## Ubiquinone biosynthesis protein COQ4, mitochondrial (COQ4), Candida albicans

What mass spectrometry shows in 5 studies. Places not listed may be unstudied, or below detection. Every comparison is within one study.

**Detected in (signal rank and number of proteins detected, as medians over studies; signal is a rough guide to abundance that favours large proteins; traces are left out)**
cultured cells — #2300 of 3600 (3 studies, 1100 to 2800)
bone marrow-derived macrophages (Mus musculus with Candida albicans) — #5900 of 9300 (1 study)

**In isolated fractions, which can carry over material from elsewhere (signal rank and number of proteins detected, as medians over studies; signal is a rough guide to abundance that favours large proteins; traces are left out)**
cultured cells, mitochondria — #520 of 2000 (1 study)

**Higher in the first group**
Spider medium vs YNB minimal medium, in Candida albicans SC5314 cells: 2.6-fold (n=4)